== Rattus norvegicus Atp6v0a4 V-type proton ATPase subunit a [D4A1H0] ==

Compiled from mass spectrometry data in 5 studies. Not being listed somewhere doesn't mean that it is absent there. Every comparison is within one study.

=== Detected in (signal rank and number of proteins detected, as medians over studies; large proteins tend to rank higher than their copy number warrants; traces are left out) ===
• kidney [rank 380 of 6200 (4 studies, 260 to 620)]
• kidney tubules [rank 400 of 5900 (1 study)]
• glomerulus [rank 690 of 6200 (1 study)]
• urine [rank 460 of 1900 (1 study)]
• skeletal muscle [rank 2000 of 3400 (1 study)]

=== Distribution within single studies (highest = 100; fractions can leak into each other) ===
• kidney 100, skeletal muscle 27

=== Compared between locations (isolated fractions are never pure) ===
• kidney vs liver, in Rattus norvegicus: quantified only in kidney (n=3)
• tubules vs glomeruli, after ex vivo perifusion, in Rattus norvegicus: 2.9x higher (n=3)
• lung vs kidney, in Rattus norvegicus: quantified only in kidney (n=4)
• leg muscle vs kidney, in Rattus norvegicus: 3.4x lower (n=4)
• testis vs kidney, in Rattus norvegicus: quantified only in kidney (n=4)